PHA2 – Probable prephenate dehydratase in Saccharomyces cerevisiae [P32452]

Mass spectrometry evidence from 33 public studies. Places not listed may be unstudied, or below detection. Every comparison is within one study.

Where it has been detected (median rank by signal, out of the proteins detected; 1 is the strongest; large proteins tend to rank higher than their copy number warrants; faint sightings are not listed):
  cultured cells  no. 2100 of 3800 (31 studies, middle half 1600 to 2400)

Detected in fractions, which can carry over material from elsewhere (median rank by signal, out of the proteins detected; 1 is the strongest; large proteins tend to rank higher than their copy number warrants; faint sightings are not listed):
  cultured cells, cytosol  no. 710 of 2600 (1 study)
  cultured cells, 12,000 g pellet  no. 860 of 3600 (1 study)
  cultured cells, 6,000 g pellet  no. 1200 of 4000 (1 study)

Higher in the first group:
  Zeocin vs untreated, in wild-type cells, in chromatin fraction of alpha-factor G1-arrested Saccharomyces cerevisiae cells: 1.4x (n=3)
  prior heat shock vs no heat shock, 1 h glucose starvation, in haploid Saccharomyces cerevisiae cells grown in SCD medium: 1.6x (n=4)

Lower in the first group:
  42 °C for 30 min vs 25 °C, in soluble fraction of Saccharomyces cerevisiae cultures: 2.2x (n=6)